Metap1 (Methionine aminopeptidase) in Rattus norvegicus

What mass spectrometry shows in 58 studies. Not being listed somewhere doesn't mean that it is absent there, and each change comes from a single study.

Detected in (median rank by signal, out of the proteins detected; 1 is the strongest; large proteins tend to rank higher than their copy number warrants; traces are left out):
* INS-1 cells; rank 630 of 5000 (1 study)
* thymus; rank 940 of 3800 (1 study)
* PC12 cells; rank 1000 of 3700 (2 studies, 980 to 1100)
* primitive heart tube; rank 1500 of 7100 (1 study)
* heart primordium; rank 1500 of 7200 (1 study)
* astrocytes; rank 1100 of 3700 (1 study)
* NR8383 cells; rank 1500 of 6000 (1 study)
* R28 cells; rank 1300 of 4200 (1 study)
* spinal cord; rank 1700 of 6700 (2 studies, 1200 to 2200)
* testis; rank 1400 of 4400 (2 studies)
* right atrium; rank 1700 of 5700 (1 study)
* left atrium; rank 1700 of 5600 (1 study)
* brain; rank 1700 of 5700 (2 studies, 1100 to 2300)
* INS-1E cells; rank 1800 of 6300 (2 studies, 1300 to 2400)
* cardiomyocytes; rank 1600 of 4700 (2 studies, 1300 to 1900)
* cortical neurons; rank 1400 of 3300 (2 studies, 1300 to 1400)
* right ventricle; rank 1700 of 5300 (1 study)
* ovary; rank 1200 of 2400 (1 study)
* left ventricle; rank 1800 of 5400 (1 study)
* skeletal muscle; rank 1500 of 3400 (1 study)
* cultured neuronal cells; rank 2000 of 6300 (1 study)
* prostate; rank 1600 of 3900 (1 study)
* lung; rank 2300 of 7600 (2 studies, 2200 to 2400)
* liver; rank 1700 of 3900 (6 studies, 1200 to 2400)
* medial amygdala; rank 1900 of 4500 (1 study)
* colon; rank 1200 of 1800 (1 study)
* neurointermediate lobe of pituitary; rank 2500 of 7400 (2 studies, 1900 to 3200)
* submandibular gland; rank 2100 of 4700 (1 study)
* heart left ventricle; rank 1800 of 3400 (3 studies, 1700 to 2500)
* kidney; rank 2600 of 6200 (4 studies, 1600 to 3500)
* RCS cells; rank 2000 of 3400 (1 study)
* oligodendrocyte precursor cells; rank 2000 of 3400 (1 study)
* bone marrow mesenchymal stromal cells; rank 3000 of 7300 (1 study)
* heart; rank 2500 of 4600 (5 studies, 2000 to 3800)
* cardiac fibroblasts; rank 1900 of 2800 (1 study)
* medial prefrontal cortex; rank 2500 of 4500 (1 study)
* frontal cortex; rank 2700 of 4800 (1 study)
* hippocampus; rank 2800 of 5200 (6 studies, 1600 to 4200)
* kidney tubules; rank 3200 of 5900 (1 study)
* atrial cardiomyocytes; rank 2900 of 4400 (1 study)
* glomerulus; rank 4300 of 6200 (1 study)

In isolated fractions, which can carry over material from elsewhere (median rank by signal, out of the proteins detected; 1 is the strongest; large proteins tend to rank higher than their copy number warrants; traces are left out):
* INS-1E cells, cytoplasm; rank 1200 of 6800 (1 study)
* INS-1E cells, nucleus; rank 1800 of 9300 (1 study)

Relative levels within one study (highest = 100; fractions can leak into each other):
* testis 100, skeletal muscle 86, kidney 70, lung 44
* fractions of INS-1E cells: cytoplasm 100, nucleus 58, whole 34, membranes 22

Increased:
* 7-day myotubes vs undifferentiated myoblasts, in membrane-enriched fraction of rat L6 myoblast cell line differentiated into myotubes: 1.6x (n=3)

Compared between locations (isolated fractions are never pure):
* cytoplasm vs total lysate, in Rattus norvegicus INS-1E cells: 2.2x higher (n=3)
* membrane fraction vs total lysate, in Rattus norvegicus INS-1E cells: 1.9x lower (n=3)
* nucleus vs total lysate, in Rattus norvegicus INS-1E cells: 1.6x higher (n=3)
* lung vs kidney, in Rattus norvegicus: 1.7x lower (n=4)